# Bacillus subtilis Uncharacterized HTH-type transcriptional regulator YmfC (ymfC)

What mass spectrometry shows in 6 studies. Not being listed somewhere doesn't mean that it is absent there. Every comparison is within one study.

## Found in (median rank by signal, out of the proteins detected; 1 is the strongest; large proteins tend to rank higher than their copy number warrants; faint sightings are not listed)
- pellicle biofilm  #1100 of 2500 (1 study)
- spores  #1000 of 1800 (1 study)
- cultured cells  #1100 of 1700 (3 studies, 1000 to 1100)

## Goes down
- Bacillus subtilis PY79 cells with stop codons in rsbRA and rsbS and deletion of other stressosome components | 3% ethanol (60 min) vs untreated, in rsbRA/rsbS stop-codon strain | quantified only in Stop untreated (n=3)
- Bacillus subtilis 168 cells grown in LB | ymcA deletion vs wild type, late exponential phase | 2.1x (n=4)
- pellicle biofilm of Bacillus subtilis NCIB 3610 | 20 h vs 8 h of biofilm growth | 1.6x (n=3)
- pellicle biofilm of Bacillus subtilis NCIB 3610 | 32 h vs 8 h of biofilm growth | 1.7x (n=3)